**At5g23510 – Uncharacterized protein, Arabidopsis thaliana [AT5G23510]**

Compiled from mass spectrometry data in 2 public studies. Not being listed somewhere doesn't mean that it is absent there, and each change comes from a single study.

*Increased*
Arabidopsis thaliana Col-0 plants | nitrogen starvation vs control with nitrogen | 2.1× (n=4)
Arabidopsis thaliana plants | nitrogen starvation vs control with nitrogen, in atg5 knockout | 2.4× (n=4)
Arabidopsis thaliana plants | nitrogen starvation vs control with nitrogen, in atg7 knockout | 1.8× (n=4)
Arabidopsis thaliana plants | nitrogen starvation vs control with nitrogen, in atg8 nine-gene mutant | 2× (n=4)

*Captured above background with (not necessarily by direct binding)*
transgenic Arabidopsis thaliana seedlings expressing TurboID fusions, grown 16 days on 14N or 15N medium | BIN2-YFP-TurboID vs YFP-YFP-TurboID proximity labeling | 10× (n=2)